== 5-amino-6-(5-phospho-D-ribitylamino)uracil phosphatase YbjI (ybjI) in Escherichia coli ==

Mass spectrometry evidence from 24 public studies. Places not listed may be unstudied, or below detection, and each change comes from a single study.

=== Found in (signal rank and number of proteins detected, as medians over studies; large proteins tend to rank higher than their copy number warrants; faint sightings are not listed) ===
cultured cells — no. 1300 of 2200 (19 studies, middle half 1100 to 1400)
cultured cells (Escherichia coli with Escherichia virus T7) — no. 1400 of 2700 (1 study)
biofilm — no. 1400 of 2400 (1 study)

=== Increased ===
Escherichia coli MG1655 cells grown in LB; dnaKJ deletion vs wild type: 2.5x (n=2)
Escherichia coli MG1655 cells grown in LB; dnaKJ and lon deletion vs wild type: 2.2x (n=2)
Escherichia coli K-12 MG1655 cells grown in Gutnick minimal medium and nitrogen-starved for 24 h; hfq deletion vs wild type: 1.7x (n=3)

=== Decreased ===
Escherichia coli K-12 MG1655 cells grown in MOPS glucose minimal medium; aerobic vs anaerobic growth, wild type: 1.7x (n=3)
Escherichia coli K-12 MG1655 cells grown in Gutnick minimal medium and nitrogen-starved for 24 h; sdsR deletion vs wild type: 1.5x (n=3)
soluble fraction of E. coli delta metC cells grown in minimal medium to stationary phase; Resc4 expression vs natural metC expression: 1.6x (n=3)